**Proteins captured by NEAT1 RNA affinity purification versus a control lncRNA probe in untreated human MCF7 nuclei**

NEAT1 is a nuclear long noncoding RNA made as a short polyadenylated isoform, NEAT1_1, and a long readthrough isoform, NEAT1_2, which is needed to build paraspeckles. The Integrator complex is known for processing the 3' ends of non-polyadenylated RNAs. This study found that it also promotes 3'-end processing of polyadenylated NEAT1_1, which restrains NEAT1_2 expression and paraspeckle assembly. Untreated MCF7 breast cancer cells were UV-crosslinked and their nuclei isolated. Endogenous NEAT1 was pulled down with biotinylated probes against its 5' region, which is shared by both isoforms, and compared with pull-downs using probes against LINC00698, a lncRNA not expected in these cells.

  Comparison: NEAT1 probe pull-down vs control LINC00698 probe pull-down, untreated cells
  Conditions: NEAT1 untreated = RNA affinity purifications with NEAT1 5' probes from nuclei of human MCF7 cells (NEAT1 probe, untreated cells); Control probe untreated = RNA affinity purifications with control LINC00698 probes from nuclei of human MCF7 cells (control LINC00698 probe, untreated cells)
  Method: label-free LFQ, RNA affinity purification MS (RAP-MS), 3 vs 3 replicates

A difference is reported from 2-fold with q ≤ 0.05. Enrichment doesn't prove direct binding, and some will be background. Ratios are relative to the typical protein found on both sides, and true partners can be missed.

Of 1072 proteins tested, 5 were enriched.

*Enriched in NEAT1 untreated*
  FBXO11 | 8.2x, 3/3 agree
  CSTF2 | 4.8x, 3/3 agree
  CSTF1 | 4.6x, 3/3 agree
  HNRNPK | 2.9x, 3/3 agree
  INTS3 | 2.1x, 3/3 agree

Cleavage stimulation factor subunits CSTF1 and CSTF2, part of the machinery that cleaves and polyadenylates pre-mRNA 3' ends, are enriched with NEAT1. So is the Integrator subunit INTS3; Integrator is best known for processing the 3' ends of non-polyadenylated transcripts. HNRNPK is a known paraspeckle protein. The 5' probes cannot tell NEAT1_1 from NEAT1_2.